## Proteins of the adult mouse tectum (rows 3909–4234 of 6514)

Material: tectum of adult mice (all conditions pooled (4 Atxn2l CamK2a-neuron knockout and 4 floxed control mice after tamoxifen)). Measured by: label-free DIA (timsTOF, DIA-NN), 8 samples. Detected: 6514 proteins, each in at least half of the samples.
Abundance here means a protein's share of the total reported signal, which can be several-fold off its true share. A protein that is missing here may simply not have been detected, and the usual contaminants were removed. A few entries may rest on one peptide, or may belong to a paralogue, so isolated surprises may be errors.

| gene | description | organism | amount (ppm) | found in |
| --- | --- | --- | --- | --- |
| TBC1D10A |  |  | 17 | 8/8 |
| COMMD4 |  |  | 17 | 8/8 |
| CACHD1 |  |  | 17 | 8/8 |
| DNAJC19 |  |  | 17 | 8/8 |
| CBS |  |  | 17 | 7/8 |
| NTRK3 |  |  | 17 | 8/8 |
| SPOCK3 |  |  | 17 | 8/8 |
| POLR2G |  |  | 17 | 8/8 |
| MCF2L |  |  | 17 | 8/8 |
| ACOT8 |  |  | 17 | 7/8 |
| MDGA1 |  |  | 17 | 8/8 |
| NCOA7 |  |  | 17 | 8/8 |
| MRPL14 |  |  | 17 | 8/8 |
| RBCK1 |  |  | 17 | 8/8 |
| ERBIN |  |  | 17 | 8/8 |
| ABHD17A |  |  | 17 | 7/8 |
| EFHD1 |  |  | 17 | 8/8 |
| ATP6V1C2 |  |  | 17 | 8/8 |
| SYT17 |  |  | 17 | 8/8 |
| GALK1 |  |  | 17 | 7/8 |
| TARS3 |  |  | 17 | 7/8 |
| DUSP19 |  |  | 17 | 4/8 |
| PDE5A |  |  | 17 | 7/8 |
| TNIP1 |  |  | 17 | 7/8 |
| ANAPC7 |  |  | 17 | 8/8 |
| HMG20A |  |  | 17 | 8/8 |
| DUS3L |  |  | 17 | 8/8 |
| LAMTOR5 |  |  | 17 | 6/8 |
| USP31 |  |  | 17 | 8/8 |
| ANXA1 |  |  | 17 | 8/8 |
| Fam110b | Protein FAM110B | Sylvia atricapilla | 17 | 8/8 |
| CDK9 |  |  | 17 | 8/8 |
| BLTP1 |  |  | 17 | 8/8 |
| SNX19 |  |  | 17 | 8/8 |
| LIMD2 |  |  | 17 | 8/8 |
| INTS3 |  |  | 17 | 8/8 |
| RNMT |  |  | 17 | 8/8 |
| TRAPPC4 |  |  | 17 | 8/8 |
| CEP135 |  |  | 17 | 7/8 |
| DENND1A |  |  | 17 | 8/8 |
| ALKBH5 |  |  | 17 | 8/8 |
| CROCC |  |  | 17 | 8/8 |
| LRRC8D |  |  | 17 | 8/8 |
| SDF2 |  |  | 17 | 8/8 |
| FAM50A |  |  | 17 | 8/8 |
| UBR2 |  |  | 17 | 8/8 |
| ARHGAP6 |  |  | 17 | 8/8 |
| EFNB3 |  |  | 17 | 8/8 |
| PARVB |  |  | 17 | 8/8 |
| ALDH3B1 |  |  | 17 | 8/8 |
| RHOT2 |  |  | 17 | 8/8 |
| OTUD7A |  |  | 17 | 8/8 |
| ACBD6 |  |  | 17 | 8/8 |
| CTDP1 |  |  | 17 | 8/8 |
| RABL2B |  |  | 17 | 8/8 |
| SLC43A2 |  |  | 17 | 8/8 |
| ARHGAP17 |  |  | 17 | 8/8 |
| YBX3 |  |  | 17 | 7/8 |
| EPN3 |  |  | 17 | 8/8 |
| LRFN5 |  |  | 17 | 8/8 |
| USP10 |  |  | 17 | 8/8 |
| DNAJC10 |  |  | 17 | 8/8 |
| SNIP1 |  |  | 17 | 8/8 |
| POLD1 |  |  | 17 | 8/8 |
| LSM6 |  |  | 17 | 8/8 |
| WDR12 |  |  | 17 | 8/8 |
| MAZ |  |  | 17 | 8/8 |
| XRCC1 |  |  | 17 | 8/8 |
| IRF2BP1 |  |  | 17 | 8/8 |
| GAB1 |  |  | 17 | 8/8 |
| TTYH3 |  |  | 17 | 8/8 |
| TRAPPC1 |  |  | 17 | 7/8 |
| HSD17B13 |  |  | 17 | 8/8 |
| PITPNM2 |  |  | 17 | 8/8 |
| PEAK1 |  |  | 17 | 8/8 |
| WDR59 |  |  | 17 | 8/8 |
| TRMU |  |  | 17 | 8/8 |
| IPO11 |  |  | 17 | 8/8 |
| DCC |  |  | 17 | 8/8 |
| ITGB2 |  |  | 17 | 8/8 |
| MAGED2 |  |  | 17 | 8/8 |
| SNX15 |  |  | 17 | 8/8 |
| GTF2B |  |  | 17 | 8/8 |
| PRKAB1 |  |  | 17 | 8/8 |
| SRPK1 |  |  | 17 | 8/8 |
| ELP2 |  |  | 17 | 6/8 |
| ZHX1 |  |  | 17 | 8/8 |
| PMVK |  |  | 17 | 8/8 |
| EGLN1 |  |  | 17 | 7/8 |
| TXNL4A |  |  | 17 | 8/8 |
| ITGA1 |  |  | 17 | 8/8 |
| IGSF11 |  |  | 17 | 7/8 |
| YAP1 |  |  | 17 | 6/8 |
| MRPL22 |  |  | 17 | 8/8 |
| SLC9A7 |  |  | 17 | 8/8 |
| MTMR6 |  |  | 17 | 8/8 |
| RSPRY1 |  |  | 17 | 8/8 |
| HOMER3 |  |  | 17 | 8/8 |
| PPFIBP2 |  |  | 17 | 8/8 |
| STAG1 |  |  | 17 | 8/8 |
| PKN1 |  |  | 17 | 8/8 |
| UNC5C |  |  | 16 | 8/8 |
| CCDC51 |  |  | 16 | 8/8 |
| ITIH5 |  |  | 16 | 8/8 |
| BCAR1 |  |  | 16 | 8/8 |
| TRAPPC14 |  |  | 16 | 7/8 |
| EBNA1BP2 |  |  | 16 | 8/8 |
| CSNK1G3 |  |  | 16 | 8/8 |
| TLE5 |  |  | 16 | 8/8 |
| SPAG1 |  |  | 16 | 8/8 |
| PLPP3 |  |  | 16 | 8/8 |
| BET1 |  |  | 16 | 6/8 |
| MCFD2 |  |  | 16 | 5/8 |
| ADCY1 |  |  | 16 | 8/8 |
| ABCG4 |  |  | 16 | 8/8 |
| ADGRB2 |  |  | 16 | 8/8 |
| R3HDM2 |  |  | 16 | 7/8 |
| PRPH |  |  | 16 | 8/8 |
| NOS3 |  |  | 16 | 5/8 |
| DTD2 |  |  | 16 | 7/8 |
| ARMH3 |  |  | 16 | 8/8 |
| AIF1L |  |  | 16 | 6/8 |
| PAPSS2 |  |  | 16 | 8/8 |
| RSRC2 |  |  | 16 | 8/8 |
| RNF20 |  |  | 16 | 8/8 |
| SMARCD2 |  |  | 16 | 5/8 |
| LUZP2 |  |  | 16 | 8/8 |
| KCTD2 |  |  | 16 | 7/8 |
| CEP152 |  |  | 16 | 5/8 |
| RBM45 |  |  | 16 | 8/8 |
| LYN |  |  | 16 | 8/8 |
| SHISA7 |  |  | 16 | 8/8 |
| PDCD4 |  |  | 16 | 8/8 |
| ANO10 |  |  | 16 | 8/8 |
| PHACTR2 |  |  | 16 | 8/8 |
| TRIP11 |  |  | 16 | 7/8 |
| ELP4 |  |  | 16 | 8/8 |
| RETREG1 |  |  | 16 | 8/8 |
| PCDH17 |  |  | 16 | 8/8 |
| MRPL3 |  |  | 16 | 5/8 |
| RAB33A |  |  | 16 | 8/8 |
| ABCG2 |  |  | 16 | 8/8 |
| TARS2 |  |  | 16 | 8/8 |
| PXN |  |  | 16 | 8/8 |
| EDC4 |  |  | 16 | 8/8 |
| PDE8B |  |  | 16 | 8/8 |
| PRPF38B |  |  | 16 | 8/8 |
| PSPH |  |  | 16 | 8/8 |
| SMPD1 |  |  | 16 | 7/8 |
| CDH8 |  |  | 16 | 8/8 |
| SIPA1L3 |  |  | 16 | 8/8 |
| PPM1B |  |  | 16 | 8/8 |
| TUBA8 |  |  | 16 | 8/8 |
| ARHGAP24 |  |  | 16 | 7/8 |
| MRPS9 |  |  | 16 | 8/8 |
| DOCK11 |  |  | 16 | 8/8 |
| TMEM201 | Transmembrane protein 201 isoform X1 | Panthera pardus | 16 | 8/8 |
| SARM1 |  |  | 16 | 8/8 |
| FBXO44 |  |  | 16 | 8/8 |
| MAP3K5 |  |  | 16 | 8/8 |
| ANKIB1 |  |  | 16 | 8/8 |
| AASS |  |  | 16 | 8/8 |
| OGFOD1 |  |  | 16 | 8/8 |
| FAHD1 |  |  | 16 | 7/8 |
| SLC27A2 |  |  | 16 | 8/8 |
| PDS5A |  |  | 16 | 8/8 |
| PRCC |  |  | 16 | 8/8 |
| ZEB2 |  |  | 16 | 8/8 |
| MRTO4 |  |  | 16 | 8/8 |
| PGM5 |  |  | 16 | 8/8 |
| PHOSPHO1 |  |  | 16 | 8/8 |
| STARD7 |  |  | 16 | 7/8 |
| MRPS35 |  |  | 16 | 8/8 |
| N4BP1 |  |  | 16 | 8/8 |
| TSPYL4 |  |  | 16 | 8/8 |
| TMEM177 | Transmembrane protein 177 | Nothobranchius rachovii | 16 | 4/8 |
| TRIM67 |  |  | 16 | 8/8 |
| ZBTB7A |  |  | 16 | 8/8 |
| ARHGEF4 |  |  | 16 | 8/8 |
| SLC38A3 |  |  | 16 | 8/8 |
| MBLAC2 |  |  | 16 | 8/8 |
| CDH6 |  |  | 16 | 8/8 |
| MED1 |  |  | 16 | 8/8 |
| C1QTNF4 |  |  | 16 | 8/8 |
| PRKG1 |  |  | 16 | 8/8 |
| CAPN7 |  |  | 16 | 8/8 |
| INPPL1 |  |  | 16 | 8/8 |
| SCAPER |  |  | 16 | 8/8 |
| SRXN1 |  |  | 16 | 7/8 |
| CYSTM1 |  |  | 16 | 8/8 |
| STAG2 |  |  | 16 | 8/8 |
| EMB |  |  | 16 | 5/8 |
| SNX17 |  |  | 16 | 8/8 |
| CFAP20 |  |  | 16 | 8/8 |
| THSD7A |  |  | 16 | 8/8 |
| JAGN1 |  |  | 16 | 7/8 |
| MKLN1 |  |  | 16 | 8/8 |
| BCKDK |  |  | 16 | 8/8 |
| TAPT1 |  |  | 16 | 8/8 |
| NENF |  |  | 16 | 7/8 |
| SPTA1 |  |  | 16 | 8/8 |
| CBLB |  |  | 15 | 8/8 |
| INPP4B |  |  | 15 | 8/8 |
| HMBS |  |  | 15 | 7/8 |
| PKIG |  |  | 15 | 7/8 |
| PCYT1B |  |  | 15 | 8/8 |
| IGBP1 |  |  | 15 | 8/8 |
| BAZ1B |  |  | 15 | 8/8 |
| GRID1 |  |  | 15 | 8/8 |
| HAX1 |  |  | 15 | 5/8 |
| GRIN3A |  |  | 15 | 4/8 |
| FAF2 |  |  | 15 | 8/8 |
| KCNIP2 |  |  | 15 | 8/8 |
| RPS6KC1 |  |  | 15 | 8/8 |
| OLFM2 |  |  | 15 | 8/8 |
| ISY1 |  |  | 15 | 8/8 |
| Unc119b | U119B protein | Oxylabes madagascariensis | 15 | 8/8 |
| EIF3K |  |  | 15 | 8/8 |
| DZANK1 |  |  | 15 | 8/8 |
| SUPV3L1 |  |  | 15 | 8/8 |
| CHRM2 |  |  | 15 | 8/8 |
| MAPKAPK5 |  |  | 15 | 4/8 |
| HDDC3 |  |  | 15 | 8/8 |
| TAX1BP3 |  |  | 15 | 5/8 |
| SEPHS2 |  |  | 15 | 8/8 |
| BCL2L1 |  |  | 15 | 6/8 |
| NGB |  |  | 15 | 8/8 |
| TRIM33 |  |  | 15 | 8/8 |
| GRSF1 |  |  | 15 | 8/8 |
| GPATCH11 |  |  | 15 | 8/8 |
| SUGCT |  |  | 15 | 8/8 |
| CLEC2L |  |  | 15 | 5/8 |
| NFAT5 |  |  | 15 | 8/8 |
| MRPL49 |  |  | 15 | 8/8 |
| UBR3 |  |  | 15 | 8/8 |
| CTBP2 |  |  | 15 | 8/8 |
| COX6A1 |  |  | 15 | 5/8 |
| NUP54 |  |  | 15 | 8/8 |
| CDC23 |  |  | 15 | 8/8 |
| SUMF2 |  |  | 15 | 8/8 |
| PTAR1 |  |  | 15 | 8/8 |
| CAPG |  |  | 15 | 5/8 |
| FRY |  |  | 15 | 8/8 |
| INTS1 |  |  | 15 | 8/8 |
| ERLEC1 |  |  | 15 | 8/8 |
| ARRB2 |  |  | 15 | 8/8 |
| GRB10 |  |  | 15 | 8/8 |
| LMTK3 |  |  | 15 | 8/8 |
| FAM184A | Family with sequence similarity 184 member Ab | Gadus morhua | 15 | 8/8 |
| IGSF3 |  |  | 15 | 8/8 |
| NCOA5 |  |  | 15 | 8/8 |
| FADS1 |  |  | 15 | 8/8 |
| EVA1A |  |  | 15 | 6/8 |
| TBL1X |  |  | 15 | 7/8 |
| CCDC92B |  |  | 15 | 8/8 |
| TM9SF4 |  |  | 15 | 8/8 |
| FKBP15 |  |  | 15 | 8/8 |
| LAMA5 |  |  | 15 | 8/8 |
| RHOQ |  |  | 15 | 8/8 |
| ABCC8 |  |  | 15 | 8/8 |
| CYTH3 |  |  | 15 | 7/8 |
| DGKH |  |  | 15 | 8/8 |
| NOP2 |  |  | 15 | 8/8 |
| NEURL1B |  |  | 15 | 8/8 |
| STRIP1 |  |  | 15 | 8/8 |
| TTPAL |  |  | 15 | 8/8 |
| BPTF |  |  | 15 | 7/8 |
| CMTR1 |  |  | 15 | 7/8 |
| USE1 |  |  | 15 | 8/8 |
| RAB1B |  |  | 15 | 7/8 |
| WASHC5 |  |  | 15 | 8/8 |
| IFT74 |  |  | 15 | 7/8 |
| GALNT17 |  |  | 15 | 8/8 |
| FMOD |  |  | 15 | 8/8 |
| COX14 |  |  | 15 | 4/8 |
| CLEC16A |  |  | 15 | 8/8 |
| RPS28 |  |  | 15 | 8/8 |
| RMC1 |  |  | 15 | 5/8 |
| ATG12 |  |  | 15 | 8/8 |
| FEN1 |  |  | 15 | 8/8 |
| Fam117b | F117B protein | Callaeas wilsoni | 15 | 8/8 |
| LRBA |  |  | 15 | 8/8 |
| TTLL5 |  |  | 15 | 5/8 |
| NUP214 |  |  | 15 | 5/8 |
| PDE8A |  |  | 15 | 8/8 |
| EPHB3 |  |  | 15 | 6/8 |
| ULK1 |  |  | 15 | 8/8 |
| HSPB1 |  |  | 15 | 8/8 |
| MAF1 |  |  | 15 | 6/8 |
| AGPS |  |  | 15 | 8/8 |
| IL1RAP |  |  | 15 | 8/8 |
| TNS3 |  |  | 15 | 8/8 |
| UBQLN4 |  |  | 15 | 8/8 |
| SHF |  |  | 15 | 8/8 |
| CPEB4 |  |  | 15 | 8/8 |
| THOC1 |  |  | 15 | 8/8 |
| MIB1 |  |  | 15 | 8/8 |
| RANBP6 |  |  | 15 | 8/8 |
| TGFBI |  |  | 15 | 8/8 |
| SNUPN |  |  | 15 | 5/8 |
| DNAJC27 |  |  | 15 | 8/8 |
| ITGB5 |  |  | 15 | 8/8 |
| NWD2 |  |  | 15 | 8/8 |
| LRP1B |  |  | 15 | 8/8 |
| RNF25 |  |  | 15 | 8/8 |
| INIP |  |  | 15 | 7/8 |
| CSAD |  |  | 15 | 8/8 |
| SNAP23 |  |  | 15 | 8/8 |
| CUX1 |  |  | 15 | 8/8 |
| PPP4C |  |  | 15 | 7/8 |
| ELP1 |  |  | 15 | 8/8 |
| THOC2 |  |  | 15 | 8/8 |
| DENND5A |  |  | 15 | 8/8 |
| SEC14L1 |  |  | 15 | 8/8 |
| CNOT10 |  |  | 15 | 8/8 |
| SKIC3 |  |  | 15 | 8/8 |
| EEF1AKMT2 |  |  | 15 | 8/8 |
| HDGFL2 |  |  | 15 | 8/8 |
| GTF2F1 |  |  | 15 | 8/8 |
| CGNL1 |  |  | 15 | 8/8 |
| MYCBP |  |  | 14 | 8/8 |
| TP53BP2 |  |  | 14 | 8/8 |
| LIMA1 |  |  | 14 | 8/8 |
| DCAF11 |  |  | 14 | 8/8 |
| SV2B |  |  | 14 | 8/8 |
| SCFD2 |  |  | 14 | 8/8 |